# pcaD Beta-ketoadipate enol-lactone hydrolase in Pseudomonas aeruginosa

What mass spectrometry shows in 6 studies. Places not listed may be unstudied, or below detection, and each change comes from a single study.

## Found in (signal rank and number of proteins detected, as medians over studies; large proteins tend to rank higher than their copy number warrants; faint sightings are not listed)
- pellicle biofilm | rank 370 of 1800 (1 study)
- cultured cells | rank 1900 of 3800 (6 studies, 730 to 2100)

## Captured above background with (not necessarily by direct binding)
- 20 µM D3 probe enrichment vs DMSO — streptavidin enrichments of D3 probe-labelled proteins from Pseudomonas aeruginosa PAO1 cells — 3.9x (n=4)
- 50 µM D3 probe enrichment vs DMSO — streptavidin enrichments of D3 probe-labelled proteins from Pseudomonas aeruginosa PAO1 cells — 6.2x (n=4)
- 100 µM D3 probe enrichment vs DMSO — streptavidin enrichments of D3 probe-labelled proteins from Pseudomonas aeruginosa PAO1 cells — 7.6x (n=4)